# Equus caballus TPR Nucleoprotein TPR

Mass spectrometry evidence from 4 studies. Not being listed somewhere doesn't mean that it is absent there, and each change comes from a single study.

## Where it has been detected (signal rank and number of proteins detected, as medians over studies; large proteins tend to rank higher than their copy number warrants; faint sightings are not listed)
* myofibroblasts; #280 of 3200 (1 study)
* right ventricle; #850 of 4600 (1 study)
* left ventricle; #880 of 4500 (1 study)
* right atrium; #1400 of 3900 (2 studies, 830 to 2100)
* left atrium; #1500 of 3800 (2 studies, 860 to 2100)
* superficial digital flexor tendon; #2000 of 4600 (1 study)
* deep digital flexor tendon; #2000 of 3900 (1 study)
* common digital extensor tendon; #2200 of 3800 (1 study)